Glycine max LOC100809553, pyruvate decarboxylase

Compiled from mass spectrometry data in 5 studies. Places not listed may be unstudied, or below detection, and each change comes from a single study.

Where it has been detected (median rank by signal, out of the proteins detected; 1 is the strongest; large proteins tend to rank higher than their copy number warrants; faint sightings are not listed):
- root — #350 of 5500 (1 study)
- alternative protein food — #350 of 4300 (1 study)
- seed — #320 of 3500 (1 study)
- miso (microbial community with Glycine max) — #200 of 1200 (1 study)
- tofu — #220 of 1300 (1 study)
- radicle — #410 of 3100 (1 study)

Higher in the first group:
- roots including hypocotyl of 4-day-old soybean seedlings, cultivar Enrei; flooding (2 days) vs non-flooded, in wild type: 3x (n=3)
- roots including hypocotyl of 4-day-old soybean seedlings, flooding-tolerant mutant line; flooding (2 days) vs non-flooded, in mutant line: 3.5x (n=3)